## PPIA (Peptidyl-prolyl cis-trans isomerase A) in Macaca mulatta [P62940]

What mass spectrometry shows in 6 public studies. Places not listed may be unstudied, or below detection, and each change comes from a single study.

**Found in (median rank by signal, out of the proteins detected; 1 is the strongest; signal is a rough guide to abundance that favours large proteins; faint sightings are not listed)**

• entorhinal cortex  no. 16 of 1300 (1 study)
• primary visual cortex  no. 16 of 1200 (1 study)
• dorsolateral prefrontal cortex  no. 19 of 1100 (1 study)
• seminal plasma  no. 200 of 1600 (1 study)
• cerebrospinal fluid  no. 290 of 750 (1 study)

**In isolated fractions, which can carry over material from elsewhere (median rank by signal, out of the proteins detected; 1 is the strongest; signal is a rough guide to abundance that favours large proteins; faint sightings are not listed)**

• prefrontal cortex, heat-stable fraction  no. 27 of 1200 (1 study)
• lens nucleus, water-soluble fraction  no. 37 of 180 (1 study)
• amniotic fluid, depleted of abundant proteins  no. 300 of 1300 (1 study)

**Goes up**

• gestation day 110 vs day 85 — albumin-depleted amniotic fluid from pregnant rhesus macaques — 1.5× (n=7)
• gestation day 135 vs day 85 — albumin-depleted amniotic fluid from pregnant rhesus macaques — 1.6× (n=7)

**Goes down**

• water-insoluble vs water-soluble fraction, young — lens nucleus of female rhesus macaques — 4.1× (n=4)
• water-insoluble vs water-soluble fraction, old — lens nucleus of female rhesus macaques — 7.7× (n=4)